## B2R6C4 (Receptor expression-enhancing protein) in Homo sapiens

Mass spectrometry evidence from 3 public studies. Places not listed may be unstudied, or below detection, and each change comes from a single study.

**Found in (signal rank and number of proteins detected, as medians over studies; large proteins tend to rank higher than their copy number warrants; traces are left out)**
- gingival fibroblasts (Homo sapiens with Human alphaherpesvirus 1) [#1300 of 5200 (1 study)]
- T24 cells [#2000 of 5700 (1 study)]
- blood platelets [#2100 of 4100 (1 study)]